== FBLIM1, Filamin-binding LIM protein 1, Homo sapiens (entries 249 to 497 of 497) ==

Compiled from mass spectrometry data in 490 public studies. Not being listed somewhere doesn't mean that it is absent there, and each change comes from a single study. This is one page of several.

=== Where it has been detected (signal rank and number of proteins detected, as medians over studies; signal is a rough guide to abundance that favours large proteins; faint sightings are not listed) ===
gingival fibroblasts (Homo sapiens with Human alphaherpesvirus 1) | #2900 of 5200 (1 study)
NT2-D1 cells | #2900 of 4800 (1 study)
testis | #3100 of 5700 (1 study)
breast tumor | #3100 of 5800 (2 studies, 2200 to 4100)
hESC-derived organoids | #3500 of 7200 (1 study)
proximal tubular epithelial cells | #3300 of 6400 (1 study)
HEK293T cells | #3500 of 7200 (6 studies, 2000 to 4900)
Huh7 cells (Homo sapiens with SARS coronavirus) | #3400 of 6500 (1 study)
iPSC-derived astrocytes (Homo sapiens with JC polyomavirus) | #3600 of 7600 (1 study)
EBC-1 cells | #3500 of 7100 (1 study)
MDA-MB-231 cells | #3300 of 6300 (6 studies, 280 to 6400)
liver | #3000 of 4900 (4 studies, 2700 to 5100)
KM12C cells | #3500 of 6800 (1 study)
exocrine pancreas | #3200 of 5800 (2 studies, 2200 to 4300)
endometrium | #2700 of 4000 (1 study)
Huh7 cells (Homo sapiens with MERS coronavirus) | #3500 of 6900 (1 study)
bone marrow mesenchymal stem cells | #3600 of 7100 (1 study)
osteosarcoma cells | #3600 of 7100 (1 study)
A549 cells | #3700 of 7400 (15 studies, middle half 2800 to 4400)
ovarian carcinoma | #2900 of 4400 (1 study)
A549 cells (Homo sapiens with Influenza B virus) | #3100 of 5300 (1 study)
VL-17A cells | #3400 of 6100 (1 study)
A549-ACE2 cells (Homo sapiens with Severe acute respiratory syndrome coronavirus 2) | #3200 of 5700 (1 study)
adrenal gland | #3400 of 6300 (3 studies, 1900 to 3500)
right atrial appendage | #2700 of 3900 (1 study)
IGROV1 cells | #3100 of 5200 (1 study)
Capan-2 cells | #3100 of 4900 (1 study)
A549-ACE2 cells (Homo sapiens with Severe acute respiratory syndrome-related coronavirus) | #3300 of 5700 (1 study)
trophoblast stem cells | #3200 of 5200 (2 studies, 2600 to 3900)
UM-UC-3 cells | #3200 of 5200 (1 study)
cultured adipocytes | #3500 of 6000 (1 study)
osteoblasts | #3800 of 7100 (1 study)
gastric cancer cell lines | #3900 of 7500 (1 study)
A549-ACE2 cells | #3400 of 5700 (1 study)
myocardium | #3500 of 6000 (1 study)
myotubes | #3200 of 4800 (1 study)
LS1034 cells | #4100 of 7900 (1 study)
SUM159PT cells | #3600 of 6000 (4 studies, 2700 to 4400)
SKOV3-IP1 cells | #3700 of 6300 (1 study)
synovial membrane | #4000 of 7000 (1 study)
HCCLM3 cells | #3600 of 5800 (1 study)
glioma stem cells | #4400 of 8500 (2 studies, 3500 to 5300)
CaOV3 cells | #3400 of 5000 (1 study)
GP2d cells | #3900 of 6700 (1 study)
Panc 10.05 cells | #3600 of 5500 (1 study)
craniopharyngioma | #3500 of 5300 (1 study)
intestinal epithelial cell monolayers | #3600 of 5500 (1 study)
BT-20 cells | #4400 of 8100 (1 study)
breast | #4000 of 6600 (2 studies, 3700 to 4300)
GSC456 glioblastoma stem cells | #4100 of 7000 (1 study)
OVSAHO cells | #3500 of 5000 (1 study)
SW620 cells | #4200 of 7300 (2 studies, 4100 to 4400)
giant cell tumor of bone cells | #4100 of 7000 (1 study)
PNT1A cells | #3600 of 5300 (1 study)
293T cells (Homo sapiens with Severe acute respiratory syndrome coronavirus 2) | #4300 of 7600 (1 study)
293T cells | #4300 of 7600 (1 study)
cerebral organoids | #3600 of 5400 (1 study)
granulosa cells | #3800 of 5700 (1 study)
LM3 cells | #3600 of 5300 (1 study)
HT-29 cells | #4800 of 9100 (3 studies, 4000 to 6300)
KM12SM cells | #4100 of 6700 (1 study)
SNU-C5 cells | #4500 of 8000 (1 study)
SNU-C5 cells (Homo sapiens with Escherichia coli) | #4800 of 9100 (1 study)
iPSC-derived macrophages | #4900 of 9100 (1 study)
A549-hACE2 cells (Homo sapiens with Severe acute respiratory syndrome coronavirus 2) | #4200 of 6700 (1 study)
A549-hACE2 cells | #4300 of 6700 (1 study)
A549 cells (Homo sapiens with Influenza A virus) | #4900 of 8800 (2 studies, 4700 to 5100)
fibroblasts (Homo sapiens with Human betaherpesvirus 5) | #4400 of 6900 (1 study)
prostate cancer organoids | #4600 of 7100 (1 study)
NCI-H1975 cells | #4900 of 7900 (1 study)
SU.86.86 cells | #4900 of 7900 (1 study)
HepG2 cells | #4900 of 7800 (9 studies, middle half 3200 to 5200)
MEL202 R625G-DEG cells | #5000 of 7900 (1 study)
HAP1 cells | #4700 of 7100 (6 studies, 3000 to 6000)
HEK293 cells | #5000 of 7900 (6 studies, 4600 to 6900)
retinal pigment epithelium | #4700 of 7100 (1 study)
SW480 cells | #5000 of 7900 (1 study)
N/TERT-1 keratinocytes | #4800 of 6900 (1 study)
placenta barrier model | #4900 of 7000 (1 study)
melanoma | #5000 of 7300 (1 study)
Merkel cell carcinoma xenograft tumor (Homo sapiens with Mus musculus) | #6100 of 11000 (1 study)
neural stem cells | #5400 of 8400 (2 studies, 3900 to 6900)
SW1463 cells | #5800 of 8600 (1 study)
prostate cancer cells | #6200 of 9600 (1 study)
iPSC-derived dopaminergic neurons | #6100 of 8800 (1 study)
HCT116 cells | #7200 of 11000 (1 study)

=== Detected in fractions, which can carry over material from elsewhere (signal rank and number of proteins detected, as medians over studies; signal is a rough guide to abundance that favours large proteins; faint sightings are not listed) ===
aorta, heparin cation exchange peak | #120 of 1900 (1 study)
aorta, whole extract | #170 of 1200 (1 study)
aorta, anion exchange late peak | #180 of 1200 (1 study)
aorta, anion exchange early peak | #190 of 1200 (1 study)
IMR-90 cells, insoluble fraction | #500 of 7300 (1 study)
HUVEC, culture medium | #360 of 3100 (1 study)
HUVEC, extracellular matrix deposit | #340 of 1700 (1 study)
IMR-90 cells, soluble fraction | #1300 of 7100 (1 study)
iPSC-derived astrocytes, extracellular vesicles | #1000 of 3600 (1 study)
fibroblasts, cytosol (Homo sapiens with Murine respirovirus) | #1500 of 5900 (1 study)
fibroblasts, cytosol | #1500 of 6100 (1 study)
foreskin fibroblasts, cytoplasm | #1600 of 5900 (1 study)

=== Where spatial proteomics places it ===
cytosol | HFFF2 cells, HEK293 cells, SGBS preadipocytes, CFBE41o- cells, A549 cells
cytoplasm | MRC-5 cells, fibroblasts
cytosol, including cytoskeleton | HCC827 cells, MCF7 cells

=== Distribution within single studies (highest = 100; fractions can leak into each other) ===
thyroid cancer cells 100, autonomic ganglia cancer cell lines 64, bone cancer cell lines 48, pleura cancer cell lines 45, down to biliary tract cancer cell lines 6
HCC1937 cells 100, HCC70 cells 86, HCC1187 cells 82, BT-549 cells 58, down to LCC2 cells 26
HCC1143 cells 100, SUM149PT cells 98, HCC38 cells 92, BT-20 cells 85, down to MCF7 cells 26
SUM185PE cells 100, HCC1937 cells 56, MDA-MB-468 cells 43, HCC1599 cells 31, down to MDA-MB-453 cells 19
hepatic stellate cells 100, liver sinusoidal endothelial cells 51
foreskin fibroblasts 100, induced pluripotent stem cells 56, embryoid bodies 39
induced pluripotent stem cells 100, HT-29 cells 25, RKO cells 10
ECRF24 cells 100, ACHN cells 19, Caki-2 cells 11
RPMI-8402 cells 100, MOLT-13 cells 80, PF-382 cells 57, COG-LL-332h cells 40, down to HPB-ALL cells 6
iPSC-derived endothelial cells 100, HUVEC 69, induced pluripotent stem cells 11
CAL-33 cells 100, SK-N-AS cells 76, Jurkat cells 39, HEK293T cells 11
RPE1 cells 100, U2OS cells 14, HEK293T cells 8, HCT116 cells 6
Hep3B cells 100, Huh7 cells 90, HuH-6 cells 75, SNU-182 cells 64, down to SNU-387 cells 4
LPS141 cells 100, A431 cells 63, SK-MEL-147 cells 61, NCI-H1975 cells 21, down to MCF7 cells 16
HPAC cells 100, AsPC-1 cells 96, SW1990 cells 66, MIA PaCa-2 cells 60, down to PANC-1 cells 2
Hep3B cells 100, Huh7 cells 90, Huh-6 cells 75, SNU-182 cells 64, down to SNU-387 cells 4
pancreatic stellate cells 100, PANC-1 and stellate cell co-culture 19
pancreatic stellate cells 100
JHOC-5 cells 100, KURAMOCHI cells 94, NIH:OVCAR-3 cells 70, SK-OV-3 cells 33, down to ES-2 cells 14

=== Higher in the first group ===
human A673 Ewing sarcoma cells with doxycycline-inducible EWSR1-FLI1 shRNA | doxycycline-induced EWSR1-FLI1 knockdown vs untreated | 3.5x (n=3)
primary human alveolar type 2 epithelial cells cultured in decellularized human lung slices (newly synthesized proteins) | TGF-β1 (2 ng/ml, days 7-13) vs untreated, both at day 13 | 5.8x (n=4)
human ASC/TERT1 adipose-derived mesenchymal stem cells carrying an empty vector | osteogenic induction for 14 days vs growth medium (day 0), mock control cells | 6.2x (n=3)
human ASC/TERT1 adipose-derived mesenchymal stem cells carrying a control shRNA vector | osteogenic induction for 14 days vs growth medium (day 0), control shRNA cells | 4.1x (n=3)
human Calu-3 cells | SARS-CoV-2 infection (24 h) vs mock | 1.9x (n=3)
human EW-3 Ewing sarcoma cells with doxycycline-inducible EWSR1-ERG shRNA | doxycycline-induced EWSR1-ERG knockdown vs untreated | 2.4x (n=3)
laser-microdissected epithelial cells from human fallopian tube lesions and high-grade serous carcinoma | invasive carcinoma vs FOXJ1-negative epithelium | 1.7x (n=6)
human HCC827 lung adenocarcinoma cells | gefitinib-resistant HCC827/GR vs parental HCC827 | 2x (n=3)
human HCCLM3 hepatocellular carcinoma cells | TGFB1 (10 ng/mL, 48 h) vs untreated | 3.1x (n=3)
human HEK293 cells | ATP5F1B knockout vs wild type | quantified only in ATP5F1B KO (n=3)
human HEK293T cells | NDUFB10 knockout vs wild type | 1.6x (n=3)
human hTERT RPE-1 retinal pigment epithelial cells | ionizing radiation-induced senescence vs proliferating cells | 1.9x (n=4)
decellularized extracellular matrix deposited by iPSC-derived cardiac fibroblasts | pro-fibrotic conditions (no bFGF, higher seeding density) vs control (bFGF) | 6.2x (n=3)
human iPSC-derived cardiomyocytes | day 60 vs day 5 of maturation, wild type | 6.2x (n=3)
human iPSC-derived cardiomyocytes | day 60 vs day 5 of maturation, cTnC D65A mutant | 24x (n=3)
human iPSC-derived endothelial cells vs human induced pluripotent stem cells | iPSC-derived endothelial cells (day 21) vs undifferentiated iPSCs | 7.8x (n=3)
human induced pluripotent stem cells differentiated into keratinocytes in culture | day 17 of differentiation vs day 0 | 2.7x (n=5)
human induced pluripotent stem cells differentiated into keratinocytes in culture | passage 0 vs day 17 of differentiation | 2x (n=5)
human Ff-I01 iPSCs differentiated into hepatocyte-like cells in 2D culture | day 4 of differentiation vs day 0 iPSCs | 2x (n=2)
human jejunal enteroids derived from adult stem cells | apical-out suspension culture vs Matrigel culture, both in differentiation medium for 6 days | 2.5x (n=4)
human JMSU1 bladder cancer cells | erdafitinib-resistant vs parental | 1.7x (n=3)
RIPA-soluble protein fraction of human liver tissue | severe alcohol-related hepatitis vs healthy liver | quantified only in Alcoholic hepatitis (n=11)
RIPA-soluble protein fraction of human liver tissue | alcohol-related cirrhosis vs healthy liver | quantified only in Cirrhosis (n=11)
RIPA-insoluble protein fraction of human liver tissue | severe alcohol-related hepatitis vs healthy liver | 4.3x (n=11)
human MCF10A cells | TGF-β1 (10 days) vs untreated | 2.3x (n=2)
human MDA-MB-231 triple-negative breast cancer cells | cisplatin-resistant vs cisplatin-sensitive | 1.9x (n=3)
human MO3.13 oligodendroglial cell line | PMA vs untreated | 3x (n=3)
primary human myotubes differentiated in culture from skeletal muscle myoblasts in serum-free medium | IGF1 supplementation vs none, day 3 of differentiation | 1.5x (n=4)
primary human myotubes differentiated in culture from skeletal muscle myoblasts in serum-free medium | IGF1 supplementation vs none, day 5 of differentiation | 1.5x (n=4)
human induced pluripotent stem cell-derived retinal pigment epithelium monolayers | 48 h after enzymatic dissociation vs undissociated monolayer | 1.5x (n=3)
human RPE1 cells arrested in G1 with palbociclib | palbociclib 6 days vs 2 days | 1.4x (n=3)
human SH-SY5Y neuroblastoma cells | heterozygous USP7 knockout vs wild type, differentiated | 2.3x (n=3)
human SH-SY5Y neuroblastoma cells | FT671 vs DMSO, undifferentiated | 1.8x (n=3)
human SKOV3-IP1 ovarian cancer cells | 500 nM decitabine vs untreated | 2.4x (n=3)
human SW620 colorectal adenocarcinoma cells vs human SW480 colorectal adenocarcinoma cells | SW620 vs SW480 cells | 1.5x (n=3)
syncytiotrophoblasts differentiated in culture from human trophoblast stem cells | BAP1 overexpression vs control, after syncytiotrophoblast differentiation | 2.4x (n=3)
human U251 glioblastoma cells under continuous temozolomide treatment | temozolomide for 3 days vs untreated | 1.5x (n=5)
human umbilical vein endothelial cells (HUVEC) cultured under flow or static conditions | oscillatory shear stress vs static | 1.7x (n=4)
human VL-17A cells (HepG2 derivative overexpressing alcohol dehydrogenase and CYP2E1) | 100 mM ethanol for 48 h vs untreated | 1.5x (n=5)

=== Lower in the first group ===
human 22Rv1 prostate cancer cells vs human RWPE-1 benign prostate epithelial cells | 22Rv1 prostate cancer cells vs benign RWPE-1 cells, both in MEM | 3.3x (n=3)
adrenal gland tissue from children | adrenocortical tumour vs normal adrenal tissue | 3.4x (n=32)
ascending colon biopsies from pediatric patients | Crohn's disease affected area vs control | 2.1x (n=32)
primary human brain astrocytes cultured from healthy cortical tissue | SARS-CoV-2 infection vs mock | 1.4x (n=3)
primary human brain astrocytes cultured from healthy cortical tissue | HIV-1 and SARS-CoV-2 co-infection vs mock | 1.9x (n=3)
human pluripotent stem cell-derived cardiac organoids (DM-matured) with corrected DSP gene | INCB054329 vs vehicle in DSP-corrected organoids | 1.9x (n=4)
10-week cortical organoids differentiated from human induced pluripotent stem cells vs human induced pluripotent stem cells (UCLiOO017-A-1 line) | cortical organoids (IDMA medium) vs undifferentiated iPSCs | quantified only in iPSC (n=3)
cultured human cells | FBL knockdown vs scrambled control, 48 h | 1.6x (n=3)
cultured human cells | FBL knockdown vs scrambled control, 96 h | 1.7x (n=3)
human neural stem cells differentiated in culture for 14 days vs human neural stem cells in culture | 14 days of differentiation (PBS) vs undifferentiated | 2.3x (n=3)
embryoid bodies differentiated from human hi12 iPSCs vs human hi12 induced pluripotent stem cells | embryoid bodies vs iPSCs | 1.4x (n=3)
patient-derived GNS166 glioma stem cells cultured as adherent neural stem cell cultures | 5 µM FRB44 vs untreated | 2.2x (n=4)
patient-derived GNS166 glioma stem cells cultured as adherent neural stem cell cultures | 5 µM FRB56 vs untreated | 2.5x (n=4)
human HCT-116 colon cancer cells | CB039 (24 h) vs DMSO | quantified only in DMSO (n=4)
human HEK293T cells | chronic heat stress 39 °C for 1 day vs 37 °C, Hsp90α knockout | 1.5x (n=3)
human HEK293T cells | chronic heat stress 39 °C for 1 day vs 37 °C, Hsp90β knockout | 1.6x (n=3)
human HepG2 cells | simvastatin (25 µM, 48 h) vs vehicle control | 2.3x (n=3, technical repeats)
human HFF-1 foreskin fibroblasts | HCMV infection (48 h) vs mock, in wild-type cells | 2.5x (n=4)
human HFF-1 foreskin fibroblasts | HCMV infection (72 h) vs mock, in wild-type cells | 3.4x (n=4)
human HFF-1 foreskin fibroblasts | HCMV infection (48 h) vs mock, in ZAP knockout cells | 2.2x (n=4)
human HFF-1 foreskin fibroblasts | HCMV infection (72 h) vs mock, in ZAP knockout cells | 3.4x (n=4)
human HMC3 microglial cells | narciclasine (24 h) vs DMSO | 1.6x (n=3)
human HMC3 microglial cells | Torin2 (24 h) vs DMSO | 1.7x (n=3)
H9 human embryonic stem cells differentiating into induced neurons by NGN2 induction | day 1 vs day 0 of neuronal differentiation | 1.8x (n=2)
H9 human embryonic stem cells differentiating into induced neurons by NGN2 induction | day 2 vs day 0 of neuronal differentiation | 4.5x (n=2)
H9 human embryonic stem cells differentiating into induced neurons by NGN2 induction | day 4 vs day 0 of neuronal differentiation | 13x (n=2)
H9 human embryonic stem cells differentiating into induced neurons by NGN2 induction | day 6 vs day 0 of neuronal differentiation | 27x (n=2); this study has 3 more such comparisons
human iPSC-derived cells carrying doxycycline-inducible NGN2, cultured feeder-free | day 7 of neuronal induction vs undifferentiated iPSCs | quantified only in iPSC (n=3)
human iPSC-derived cells carrying doxycycline-inducible NGN2, cultured feeder-free | day 14 of neuronal induction vs undifferentiated iPSCs | quantified only in iPSC (n=3)
human induced pluripotent stem cells 201B7 vs human dermal fibroblasts HDF1388 in culture | iPSC 201B7 vs parental dermal fibroblasts | 2.1x (n=3)
infrarenal abdominal aorta tissue from human adults | aneurysm tissue without thrombus vs control aorta | 27x (n=5)
human KOLF2.1J iPSCs differentiated into neurons in culture | day 3 of neuronal differentiation vs undifferentiated iPSCs | 17x (n=5)
human KOLF2.1J iPSCs differentiated into neurons in culture | day 7 of neuronal differentiation vs undifferentiated iPSCs | quantified only in day 0 (n=5)
human KOLF2.1J iPSCs differentiated into neurons in culture | day 10 of neuronal differentiation vs undifferentiated iPSCs | 14x (n=5)
human KOLF2.1J iPSCs differentiated into neurons in culture | day 14 of neuronal differentiation vs undifferentiated iPSCs | 7.5x (n=5); this study has 2 more such comparisons
human Ff-I01 iPSCs differentiated into hepatocyte-like cells in 2D culture | day 9 of differentiation vs day 0 iPSCs | 1.6x (n=3)
human Ff-I01 iPSCs differentiated into hepatocyte-like cells in 2D culture | day 11 of differentiation vs day 0 iPSCs | 2.6x (n=3)
human Ff-I01 iPSCs differentiated into hepatocyte-like cells in 2D culture | day 13 of differentiation vs day 0 iPSCs | 4.1x (n=3)
human Ff-I01 iPSCs differentiated into hepatocyte-like cells in 2D culture | day 17 of differentiation vs day 0 iPSCs | 2.1x (n=2)
human KGN granulosa tumor cells | 50 µM forskolin (24 h) vs ethanol solvent control | 1.8x (n=3)
human LNCaP prostate cancer cells vs human RWPE-1 benign prostate epithelial cells | LNCaP prostate cancer cells vs benign RWPE-1 cells, both in MEM | 2.7x (n=3)
human MDA-MB-231 breast cancer cells vs human MCF-10A breast epithelial cells | MDA-MB-231 triple-negative breast cancer cells vs non-tumorigenic MCF-10A cells | 8.6x (n=9)
human MDA-MB-231 triple-negative breast cancer cells | radioresistant vs parental (radiosensitive) | 3.3x (n=3)
3D neural stem cell spheroids derived from human SBAD2 iPSCs by neural induction vs human SBAD2 induced pluripotent stem cells | day 21 neural stem cells vs day 0 iPSCs | quantified only in hiPSC D0 (n=5)
human PaTu-8902 pancreatic cancer cells | 500 nM brequinar (7 days) vs DMSO | 1.5x (n=3)
human PaTu-8902 pancreatic cancer cells | 5 uM brequinar (7 days) vs DMSO | 1.6x (n=3)
human PC3 cells | compound T (48 h) vs DMSO | 1.5x (n=3)
patient-derived organoids from metastatic prostate cancer (line B110L) | olaparib plus abiraterone vs olaparib alone (24 h) | 1.5x (n=2)
human ReNcell neural stem cells differentiated into neurons | day 8 vs day 0 of neuronal induction, 2D culture | 1.8x (n=2)
human ReNcell neural stem cells differentiated into neurons | day 3 vs day 0 of neuronal induction, 3D culture | 3.3x (n=2)
human ReNcell neural stem cells differentiated into neurons | day 8 vs day 0 of neuronal induction, 3D culture | 2.8x (n=2)
human ReNcell neural stem cells differentiated into neurons | day 18 vs day 0 of neuronal induction, 3D culture | 3.3x (n=2)
human RPE1 cells | TBC1D20 knockout vs wild type | 2x (n=3)
human RWPE-1 benign prostate epithelial cells | KSFM vs MEM culture medium in RWPE-1 cells | 1.6x (n=3)
in vitro differentiated human SGBS adipocytes | 10 µM TBBPS vs DMSO (8 days) | 2x (n=4)
human SH-SY5Y neuroblastoma cells | differentiation for 10 days vs undifferentiated, wild type | 1.9x (n=3)
human pluripotent stem cells differentiating into cerebral organoids | 4 days vs 0 min of differentiation | 1.9x (n=4)
human pluripotent stem cells differentiating into cerebral organoids | 8 days vs 0 min of differentiation | 3x (n=4)
human SUM159 breast cancer cells | MZ1-resistant vs parental | 2.5x (n=4)
PMA-differentiated human THP-1 macrophages | MVA infection (12 h) vs mock-infected (12 h) | 1.7x (n=2)
PMA-differentiated human THP-1 macrophages | MVA infection with cytosine arabinoside (12 h) vs mock-infected (12 h) | 1.8x (n=2)
human naive pluripotent stem cells differentiated in 2D culture toward trophectoderm | 2% DMSO vs N2B27 medium without DMSO | 3.2x
human U251 glioblastoma cells | 10 µM L41 (72 h) vs untreated | 1.7x (n=3)

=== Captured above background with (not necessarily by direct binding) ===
streptavidin pull-downs of APEX2-labelled proteins from human HEK293T cells expressing APEX2 fusion constructs | wild-type ZFP36L1-APEX2 pull-down vs GFP-APEX2 control | 2.1x (n=3)
anti-Migfilin or control IgG immunoprecipitates from human KP4 pancreatic cancer cells | anti-Migfilin pull-down vs control IgG pull-down | quantified only in Migfilin IP (n=3)
anti-MFN2 immunoprecipitations from human MShef11 embryonic stem cells vs anti-IgG control immunoprecipitations from human MShef11 embryonic stem cells | MFN2 pull-down vs IgG control pull-down, in wild-type cells | 2.2x (n=3)
anti-FLAG pull-downs from human SW620 colon cancer cells | Flag-Tet2CD pull-down vs empty vector pull-down | quantified only in SW620 Tet2CD (n=3, technical repeats)

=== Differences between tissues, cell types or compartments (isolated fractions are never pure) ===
Homo sapiens culture medium | CAF secretome vs colorectal cancer cell secretome | 1.9x higher (n=9)
Homo sapiens | cancer-associated fibroblasts vs cancer cell lines | 7.3x higher (n=3)
Homo sapiens | fibroblasts vs iPSCs | 1.8x higher (n=3)
Homo sapiens | hepatic stellate cells vs hepatocytes | quantified only in Stellate cells (n=3)
Homo sapiens | HepG2 cells vs PH5CH hepatocytes | 2.4x lower (n=3)
Homo sapiens | HT-29 cells vs iPSCs | 3.9x lower (n=3)
Homo sapiens | HUVECs vs iPSCs | 6.2x higher (n=3)
Homo sapiens | KURAMOCHI vs OVSAHO cells | 3.6x higher (n=6)
Homo sapiens | KURAMOCHI vs CAOV3 cells | 3x higher (n=6)
laser-microdissected formalin-fixed paraffin-embedded lung sections from people with idiopathic pulmonary fibrosis | blood vessels vs alveoli | 2.7x higher (n=3)
Homo sapiens | stroma vs tumor epithelium | 3.3x higher (n=15)
Homo sapiens | RKO cells vs iPSCs | 9.3x lower (n=3)
Homo sapiens | fibroblast-like synoviocytes vs mesenchymal stromal cells | 9.5x lower (n=5)
Homo sapiens trophectoderm stem cells | extruded nanovesicles vs whole cell lysate | 2.6x lower (n=5)

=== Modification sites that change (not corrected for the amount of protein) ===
S11 phosphorylation (Q8WUP2): human ML-1 cells | 10% serum (10 min) vs untreated | 1.8x higher (n=4)
S222 phosphorylation (Q8WUP2): human cardiac myocytes (HCM) in culture | 10% serum (10 min) vs untreated | 2.4x higher (n=4)
S222 phosphorylation (Q8WUP2): human RPE-1 retinal pigment epithelial cells | DYRK1A(WT)-SFB overexpression vs parental | 2.4x higher (n=4)
S222 phosphorylation (Q8WUP2): human RPE-1 retinal pigment epithelial cells | kinase-dead DYRK1A(K188R)-SFB vs wild-type DYRK1A-SFB overexpression | 2.5x lower (n=4)
S61 phosphorylation (Q8WUP2): human DLD-1 cells | 10% serum (10 min) vs untreated | 14x higher (n=4)
T51 phosphorylation (Q8WUP2): human cardiac myocytes (HCM) in culture | 10% serum (10 min) vs untreated | 4.9x higher (n=4)
T51 phosphorylation (Q8WUP2): human DLD-1 cells | 10% serum (10 min) vs untreated | 33x higher (n=4)
T51 phosphorylation (Q8WUP2): human HaCaT cells | 10% serum (10 min) vs untreated | 5.5x higher (n=4)
T51 phosphorylation (Q8WUP2): human ML-1 cells | 10% serum (10 min) vs untreated | 5.9x higher (n=4)